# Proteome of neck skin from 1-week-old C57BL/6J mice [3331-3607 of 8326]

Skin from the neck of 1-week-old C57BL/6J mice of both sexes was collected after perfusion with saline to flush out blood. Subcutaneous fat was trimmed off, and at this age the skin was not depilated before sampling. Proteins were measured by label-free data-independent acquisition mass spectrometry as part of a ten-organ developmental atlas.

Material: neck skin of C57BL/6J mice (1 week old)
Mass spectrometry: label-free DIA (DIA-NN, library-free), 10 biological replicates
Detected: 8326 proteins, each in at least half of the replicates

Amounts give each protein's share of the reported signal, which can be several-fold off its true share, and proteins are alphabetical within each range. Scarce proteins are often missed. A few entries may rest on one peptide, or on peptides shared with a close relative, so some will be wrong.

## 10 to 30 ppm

| gene | accession | description |
| --- | --- | --- |
| Aamp | J3QN89 | Angio-associated migratory protein |
| Aars2 | Q14CH7 | Alanine--tRNA ligase, mitochondrial |
| Abca9 | Q8K449 | ATP-binding cassette sub-family A member 9 |
| Abcd2 | Q61285 | ATP-binding cassette sub-family D member 2 |
| Acsbg1 | Q99PU5 | Long-chain-fatty-acid--CoA ligase ACSBG1 |
| Acsm3 | Q3UNX5 | Acyl-coenzyme A synthetase ACSM3, mitochondrial |
| Acyp2 | P56375 | Acylphosphatase-2 |
| Adss1 | P28650 | Adenylosuccinate synthetase isozyme 1 |
| Ahctf1 | Q8CJF7 | Protein ELYS |
| Akr1b8 | P45377 | Aldose reductase-related protein 2 |
| Akt1s1 | Q9D1F4 | Proline-rich AKT1 substrate 1 |
| Akt2 | Q60823 | RAC-beta serine/threonine-protein kinase |
| Aldoc | P05063 | Fructose-bisphosphate aldolase C |
| Alox12e | P55249 | Polyunsaturated fatty acid (12S)/(13S)-lipoxygenase, epidermal-type |
| Ampd3 | O08739 | AMP deaminase 3 |
| Anapc4 | Q91W96 | Anaphase-promoting complex subunit 4 |
| Ank2 | Q8C8R3 | Ankyrin-2 |
| Apoc2 | Q05020 | Apolipoprotein C-II |
| App | P12023 | Amyloid-beta precursor protein |
| Araf | P04627 | Serine/threonine-protein kinase A-Raf |
| Arhgap21 | Q6DFV3 | Rho GTPase-activating protein 21 |
| Arl15 | Q8BGR6 | ADP-ribosylation factor-like protein 15 |
| Asxl1 | P59598 | Polycomb group protein ASXL1 |
| AW551984 | Q8BGF0 | Expressed sequence AW551984 |
| Bag2 | Q91YN9 | BAG family molecular chaperone regulator 2 |
| Baz1a | O88379 | Bromodomain adjacent to zinc finger domain protein 1A |
| Baz2a | Q91YE5 | Bromodomain adjacent to zinc finger domain protein 2A |
| Birc6 | O88738 | Dual E2 ubiquitin-conjugating enzyme/E3 ubiquitin-protein ligase BIRC6 |
| Bysl | O54825 | Bystin |
| C4b | P01029 | Complement C4-B |
| Ca6 | P18761 | Carbonic anhydrase 6 |
| Capn8 | Q91VA3 | Calpain-8 |
| Casp8 | O89110 | Caspase-8 |
| Casz1 | Q9CWL2 | Zinc finger protein castor homolog 1 |
| Ccdc9 | Q8VC31 | Coiled-coil domain-containing protein 9 |
| Ccnk | O88874 | Cyclin-K |
| Cfap20 | Q8BTU1 | Cilia- and flagella-associated protein 20 |
| Cfap65 | Q3V0B4 | Cilia- and flagella-associated protein 65 |
| Clca1 | Q9D7Z6 | Calcium-activated chloride channel regulator 1 |
| Cmas | Q99KK2 | N-acylneuraminate cytidylyltransferase |
| Coa3 | Q9D2R6 | Cytochrome c oxidase assembly factor 3 homolog, mitochondrial |
| Cog5 | Q8C0L8 | Conserved oligomeric Golgi complex subunit 5 |
| Commd4 | Q9CQ02 | COMM domain-containing protein 4 |
| Commd6 | Q3V4B5 | COMM domain-containing protein 6 |
| Cpd | O89001 | Carboxypeptidase D |
| Cpq | Q9WVJ3 | Carboxypeptidase Q |
| Cpsf2 | O35218 | Cleavage and polyadenylation specificity factor subunit 2 |
| Creg1 | O88668 | Protein CREG1 |
| Cryz | P47199 | Quinone oxidoreductase |
| Csn2 | P10598 | Beta-casein |
| Cstf2t | Q8C7E9 | Cleavage stimulation factor subunit 2 tau variant |
| Ctps2 | P70303 | CTP synthase 2 |
| Cwc22 | Q8C5N3 | Pre-mRNA-splicing factor CWC22 homolog |
| Cyb5r1 | Q9DB73 | NADH-cytochrome b5 reductase 1 |
| Cyp20a1 | Q8BKE6 | Cytochrome P450 20A1 |
| Cyp2j5 | O54749 | Cytochrome P450 2J5 |
| Cyth1 | Q9QX11 | Cytohesin-1 |
| Desi1 | Q9CQT7 | Desumoylating isopeptidase 1 |
| Dgat1 | Q9Z2A7 | Diacylglycerol O-acyltransferase 1 |
| Dhx30 | Q99PU8 | ATP-dependent RNA helicase DHX30 |
| Dnaja3 | Q99M87 | DnaJ homolog subfamily A member 3, mitochondrial |
| Dnajb6 | O54946 | DnaJ homolog subfamily B member 6 |
| Dohh | Q99LN9 | Deoxyhypusine hydroxylase |
| Dpf2 | Q61103 | Zinc finger protein ubi-d4 |
| Dpysl5 | Q9EQF6 | Dihydropyrimidinase-related protein 5 |
| Echdc2 | Q3TLP5 | Enoyl-CoA hydratase domain-containing protein 2, mitochondrial |
| Eif2b1 | Q99LC8 | Translation initiation factor eIF2B subunit alpha |
| Eif2b2 | Q99LD9 | Translation initiation factor eIF2B subunit beta |
| Elmo1 | Q8BPU7 | Engulfment and cell motility protein 1 |
| Emc10 | Q3TAS6 | ER membrane protein complex subunit 10 |
| Eml1 | Q05BC3 | Echinoderm microtubule-associated protein-like 1 |
| Eogt | Q8BYW9 | EGF domain-specific O-linked N-acetylglucosamine transferase |
| Epn1 | Q80VP1 | Epsin-1 |
| Erbb2 | P70424 | Receptor tyrosine-protein kinase erbB-2 |
| Esrp2 | Q8K0G8 | Epithelial splicing regulatory protein 2 |
| Exoc4 | O35382 | Exocyst complex component 4 |
| Exoc8 | Q6PGF7 | Exocyst complex component 8 |
| Exosc10 | P56960 | Exosome complex component 10 |
| Fadd | Q61160 | FAS-associated death domain protein |
| Fam114a1 | Q9D281 | Protein Noxp20 |
| Fam83g | Q5SWY7 | Protein FAM83G |
| Fam98c | E9PYD1 | Family with sequence similarity 98, member C |
| Fblim1 | Q71FD7 | Filamin-binding LIM protein 1 |
| Fbxo22 | Q78JE5 | F-box only protein 22 |
| Fcgrt | Q61559 | IgG receptor FcRn large subunit p51 |
| Fcho2 | Q3UQN2 | F-BAR domain only protein 2 |
| Fdft1 | P53798 | Squalene synthase |
| Fetub | Q9QXC1 | Fetuin-B |
| Fkbp5 | Q64378 | Peptidyl-prolyl cis-trans isomerase FKBP5 |
| Flot2 | Q60634 | Flotillin-2 |
| Gdap1 | O88741 | Ganglioside-induced differentiation-associated protein 1 |
| Gm884 | A2A9H6 | Predicted gene 884 |
| Gnai1 | B2RSH2 | Guanine nucleotide-binding protein G(i) subunit alpha-1 |
| Gpd2 | Q64521 | Glycerol-3-phosphate dehydrogenase, mitochondrial |
| Gpkow | Q56A08 | G-patch domain and KOW motifs-containing protein |
| Gria2 | P23819 | Glutamate receptor 2 |
| Grwd1 | Q810D6 | Glutamate-rich WD repeat-containing protein 1 |
| Gsdmc | Q99NB5 | Gasdermin-C |
| Gtf2a1 | Q99PM3 | Transcription initiation factor IIA subunit 1 |
| Guk1 | Q64520 | Guanylate kinase |
| Gusb | P12265 | Beta-glucuronidase |
| H2-Oa | Q9QWV1 | H2-O alpha |
| Hbs1l | Q69ZS7 | HBS1-like protein |
| Hdhd3 | Q9CYW4 | Haloacid dehalogenase-like hydrolase domain-containing protein 3 |
| Hexim1 | Q8R409 | Protein HEXIM1 |
| Hint2 | Q9D0S9 | Adenosine 5'-monophosphoramidase HINT2 |
| Hsd11b1 | P50172 | 11-beta-hydroxysteroid dehydrogenase 1 |
| Hsd17b7 | O88736 | 3-keto-steroid reductase/17-beta-hydroxysteroid dehydrogenase 7 |
| Hsd3b3 | P26150 | 3 beta-hydroxysteroid dehydrogenase/Delta 5-->4-isomerase type 3 |
| Hspb6 | Q5EBG6 | Heat shock protein beta-6 |
| Ier3ip1 | Q9CR20 | Immediate early response 3-interacting protein 1 |
| Ighv5-9-1 | A0A075B5Q6 | Immunoglobulin heavy variable 5-9-1 |
| Ikbkb | O88351 | Inhibitor of nuclear factor kappa-B kinase subunit beta |
| Ilkap | Q8R0F6 | Integrin-linked kinase-associated serine/threonine phosphatase 2C |
| Ilvbl | Q8BU33 | 2-hydroxyacyl-CoA lyase 2 |
| Ints1 | Q6P4S8 | Integrator complex subunit 1 |
| Irf2bpl | Q8K3X4 | Probable E3 ubiquitin-protein ligase IRF2BPL |
| Jpt1 | P97825 | Jupiter microtubule associated homolog 1 |
| Kdelr1 | Q99JH8 | ER lumen protein-retaining receptor 1 |
| Kpna2 | P52293 | Importin subunit alpha-1 |
| Krt83 | E9Q1Y9 | Keratin 83 |
| Krtap3-1/Krtap3-2 | A2A591 | Keratin-associated protein 3-1 |
| Lama3 | Q61789 | Laminin subunit alpha-3 |
| Lgals3bp | Q07797 | Galectin-3-binding protein |
| Lig3 | P97386 | DNA ligase 3 |
| Lpl | P11152 | Lipoprotein lipase |
| Lrrc7 | Q80TE7 | Leucine-rich repeat-containing protein 7 |
| Luzp1 | Q8R4U7 | Leucine zipper protein 1 |
| Ly6g6g | A0A087WRX0 | Lymphocyte antigen 6 complex, locus G6G |
| Lyrm4 | Q8K215 | LYR motif-containing protein 4 |
| Lyve1 | Q8BHC0 | Lymphatic vessel endothelial hyaluronic acid receptor 1 |
| Lztfl1 | Q9JHQ5 | Leucine zipper transcription factor-like protein 1 |
| Macrod1 | Q922B1 | ADP-ribose glycohydrolase MACROD1 |
| Mafg | O54790 | Transcription factor MafG |
| Man1a1 | P45700 | Mannosyl-oligosaccharide 1,2-alpha-mannosidase IA |
| Map1b | P14873 | Microtubule-associated protein 1B |
| Map3k12 | Q60700 | Mitogen-activated protein kinase kinase kinase 12 |
| Mapk13 | Q9Z1B7 | Mitogen-activated protein kinase 13 |
| Mark2 | Q05512 | Serine/threonine-protein kinase MARK2 |
| Max | P28574 | Protein max |
| Mfge8 | P21956 | Lactadherin |
| Mfn1 | Q811U4 | Mitofusin-1 |
| Mia3 | Q8BI84 | Transport and Golgi organization protein 1 homolog |
| Mmut | P16332 | Methylmalonyl-CoA mutase, mitochondrial |
| Mpi | Q924M7 | Mannose-6-phosphate isomerase |
| Mrpl21 | Q9D1N9 | Large ribosomal subunit protein bL21m |
| Mrpl3 | Q99N95 | Large ribosomal subunit protein uL3m |
| Mrps15 | Q9DC71 | Small ribosomal subunit protein uS15m |
| Mrps22 | Q9CXW2 | Small ribosomal subunit protein mS22 |
| Mrps24 | Q9CQV5 | Small ribosomal subunit protein uS3m |
| Mrps5 | Q99N87 | Small ribosomal subunit protein uS5m |
| Mrrf | Q9D6S7 | Ribosome-recycling factor, mitochondrial |
| Msra | Q9D6Y7 | Mitochondrial peptide methionine sulfoxide reductase |
| Mta3 | Q924K8 | Metastasis-associated protein MTA3 |
| Mxra7 | Q9CZH7 | Matrix-remodeling-associated protein 7 |
| Ncapg | E9PWG6 | Non-SMC condensin I complex, subunit G |
| Nck2 | O55033 | Cytoplasmic protein NCK2 |
| Nectin2 | P32507 | Nectin-2 |
| Nes | Q6P5H2 | Nestin |
| Ngly1 | Q9JI78 | Peptide-N(4)-(N-acetyl-beta-glucosaminyl)asparagine amidase |
| Nlrx1 | Q3TL44 | NLR family member X1 |
| Nrf1 | Q9WU00 | Nuclear respiratory factor 1 |
| Nudt16 | Q6P3D0 | U8 snoRNA-decapping enzyme |
| Nup133 | Q8R0G9 | Nuclear pore complex protein Nup133 |
| Nup37 | Q9CWU9 | Nucleoporin Nup37 |
| Nup54 | Q8BTS4 | Nuclear pore complex protein Nup54 |
| Obp1a | Q9D3H2 | Odorant-binding protein 1a |
| Or52z14 | E9PV95 | Olfactory receptor |
| Osbpl2 | Q8BX94 | Oxysterol-binding protein-related protein 2 |
| Ovca2 | Q9D7E3 | Esterase OVCA2 |
| Pard3 | Q99NH2 | Partitioning defective 3 homolog |
| Pdxk | Q8K183 | Pyridoxal kinase |
| Pggt1b | Q8BUY9 | Geranylgeranyl transferase type-1 subunit beta |
| Pkn2 | Q8BWW9 | Serine/threonine-protein kinase N2 |
| Pla1a | Q8VI78 | Phospholipase A1 member A |
| Plxna1 | P70206 | Plexin-A1 |
| Pnkp | Q9JLV6 | Bifunctional polynucleotide phosphatase/kinase |
| Poglut2 | Q9JHP7 | Protein O-glucosyltransferase 2 |
| Pold1 | P52431 | DNA polymerase delta catalytic subunit |
| Polr2d | Q9D7M8 | DNA-directed RNA polymerase II subunit RPB4 |
| Polr2g | P62488 | DNA-directed RNA polymerase II subunit RPB7 |
| Polr2l | P62876 | DNA-directed RNA polymerases I, II, and III subunit RPABC5 |
| Ppat | Q8CIH9 | Amidophosphoribosyltransferase |
| Ppig | A2AR02 | Peptidyl-prolyl cis-trans isomerase G |
| Ppp1r9b | Q6R891 | Neurabin-2 |
| Ppp2r5e | Q61151 | Serine/threonine-protein phosphatase 2A 56 kDa regulatory subunit epsilon isoform |
| Ppp6r1 | Q7TSI3 | Serine/threonine-protein phosphatase 6 regulatory subunit 1 |
| Ppt1 | O88531 | Palmitoyl-protein thioesterase 1 |
| Prune1 | Q8BIW1 | Exopolyphosphatase PRUNE1 |
| Psd3 | Q2PFD7 | PH and SEC7 domain-containing protein 3 |
| Ptcd3 | Q14C51 | Small ribosomal subunit protein mS39 |
| Ptpn23 | Q6PB44 | Tyrosine-protein phosphatase non-receptor type 23 |
| Ptpra | P18052 | Receptor-type tyrosine-protein phosphatase alpha |
| Ptrhd1 | D3Z4S3 | Putative peptidyl-tRNA hydrolase PTRHD1 |
| Pum2 | Q80U58 | Pumilio homolog 2 |
| Pum3 | Q8BKS9 | Pumilio homolog 3 |
| Pxdn | Q3UQ28 | Peroxidasin homolog |
| Pxmp4 | Q9JJW0 | Peroxisomal membrane protein 4 |
| Qrich1 | Q3UA37 | Transcriptional regulator QRICH1 |
| Rab9a | Q9R0M6 | Ras-related protein Rab-9A |
| Rai14 | Q9EP71 | Ankycorbin |
| Rap2b | P61226 | Ras-related protein Rap-2b |
| Rbm22 | Q8BHS3 | Pre-mRNA-splicing factor RBM22 |
| Rbm27 | Q5SFM8 | RNA-binding protein 27 |
| Rdh14 | Q9ERI6 | Retinol dehydrogenase 14 |
| Renbp | P82343 | N-acylglucosamine 2-epimerase |
| Rimoc1 | Q8BR90 | RAB7A-interacting MON1-CCZ1 complex subunit 1 |
| Rmdn1 | Q9DCV4 | Regulator of microtubule dynamics protein 1 |
| Rnaseh2c | Q9CQ18 | Ribonuclease H2 subunit C |
| Rnf2 | Q9CQJ4 | E3 ubiquitin-protein ligase RING2 |
| Rnf7 | Q9WTZ1 | RING-box protein 2 |
| Romo1 | P60603 | Reactive oxygen species modulator 1 |
| Rrs1 | Q9CYH6 | Ribosome biogenesis regulatory protein homolog |
| RtcA | Q9D7H3 | RNA 3'-terminal phosphate cyclase |
| Rubcnl | Q3TD16 | Protein associated with UVRAG as autophagy enhancer |
| S100a15a | Q6S5I3 | Protein S100-A15A |
| Scamp3 | O35609 | Secretory carrier-associated membrane protein 3 |
| Scamp4 | Q9JKV5 | Secretory carrier-associated membrane protein 4 |
| Scarb1 | Q61009 | Scavenger receptor class B member 1 |
| Scin | Q60604 | Scinderin |
| Sdr16c5 | Q7TQA3 | Epidermal retinol dehydrogenase 2 |
| Sdr9c7 | Q8K3P0 | Short-chain dehydrogenase/reductase family 9C member 7 |
| Sf3b4 | Q8QZY9 | Splicing factor 3B subunit 4 |
| Sgcd | P82347 | Delta-sarcoglycan |
| Sin3a | Q60520 | Paired amphipathic helix protein Sin3a |
| Skic3 | F8VPK0 | Superkiller complex protein 3 |
| Slain2 | Q8CI08 | SLAIN motif-containing protein 2 |
| Slc12a2 | P55012 | Solute carrier family 12 member 2 |
| Slc12a4 | Q9JIS8 | Solute carrier family 12 member 4 |
| Slc15a1 | Q9JIP7 | Solute carrier family 15 member 1 |
| Slc27a3 | O88561 | Long-chain fatty acid transport protein 3 |
| Slc29a1 | Q9JIM1 | Equilibrative nucleoside transporter 1 |
| Slc30a7 | Q9JKN1 | Zinc transporter 7 |
| Slmap | Q3URD3 | Sarcolemmal membrane-associated protein |
| Smpd1 | Q04519 | Sphingomyelin phosphodiesterase |
| Snf8 | Q9CZ28 | Vacuolar-sorting protein SNF8 |
| Snx18 | Q91ZR2 | Sorting nexin-18 |
| Sp1 | O89090 | Transcription factor Sp1 |
| Spag7 | Q7TNE3 | Sperm-associated antigen 7 |
| Specc1 | Q5SXY1 | Cytospin-B |
| Sphk2 | Q9JIA7 | Sphingosine kinase 2 |
| Ssbp2 | Q9CYZ8 | Single-stranded DNA-binding protein 2 |
| Stard10 | Q9JMD3 | START domain-containing protein 10 |
| Strip1 | Q8C079 | Striatin-interacting protein 1 |
| Stx17 | Q9D0I4 | Syntaxin-17 |
| Stx7 | O70439 | Syntaxin-7 |
| Stx8 | O88983 | Syntaxin-8 |
| Swap70 | Q6A028 | Switch-associated protein 70 |
| Sympk | Q80X82 | Symplekin |
| Tbcd | Q8BYA0 | Tubulin-specific chaperone D |
| Tex264 | E9Q137 | Testis-expressed protein 264 homolog |
| Tex52 | Q3TTI8 | Testis-expressed protein 52 |
| Tfip11 | Q9ERA6 | Tuftelin-interacting protein 11 |
| Tgfb1i1 | Q62219 | Transforming growth factor beta-1-induced transcript 1 protein |
| Thbs3 | Q05895 | Thrombospondin-3 |
| Tmem120a | Q8C1E7 | Transmembrane protein 120A |
| Tmem165 | P52875 | Putative divalent cation/proton antiporter TMEM165 |
| Tor1b | Q9ER41 | Torsin-1B |
| Trmt2a | Q8BNV1 | tRNA (uracil-5-)-methyltransferase homolog A |
| Ttc38 | A3KMP2 | Tetratricopeptide repeat protein 38 |
| Tubb3 | Q9ERD7 | Tubulin beta-3 chain |
| Tuft1 | O08970 | Tuftelin |
| Ubxn7 | Q6P5G6 | UBX domain-containing protein 7 |
| Uck1 | P52623 | Uridine-cytidine kinase 1 |
| Usp3 | Q91W36 | Ubiquitin carboxyl-terminal hydrolase 3 |
| Utp20 | Q5XG71 | Small subunit processome component 20 homolog |
| Vps16 | Q920Q4 | Vacuolar protein sorting-associated protein 16 homolog |
| Wdr47 | Q8CGF6 | WD repeat-containing protein 47 |
| Wipi1 | Q8R3E3 | WD repeat domain phosphoinositide-interacting protein 1 |
| Xab2 | Q9DCD2 | Pre-mRNA-splicing factor SYF1 |
| Xpo4 | Q9ESJ0 | Exportin-4 |
| Yif1b | Q9CX30 | Protein YIF1B |
| Yme1l1 | O88967 | ATP-dependent zinc metalloprotease YME1L1 |
| Yy1 | Q00899 | Transcriptional repressor protein YY1 |
| Zbtb8os | Q505B7 | Protein archease |
| Zc3hav1 | Q3UPF5 | Zinc finger CCCH-type antiviral protein 1 |
| Zfpl1 | Q9DB43 | Zinc finger protein-like 1 |